Ubiquitin-activating enzyme E1 1 (UBA1), Triticum aestivum

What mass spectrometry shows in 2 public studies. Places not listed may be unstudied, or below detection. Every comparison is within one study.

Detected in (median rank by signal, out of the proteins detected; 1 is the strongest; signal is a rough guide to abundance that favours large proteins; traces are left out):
* root	no. 220 of 6100 (1 study)
* starchy endosperm	no. 170 of 830 (1 study)
* endosperm transfer cells	no. 180 of 900 (1 study)
* sub-aleurone	no. 220 of 710 (1 study)
* aleurone	no. 300 of 810 (1 study)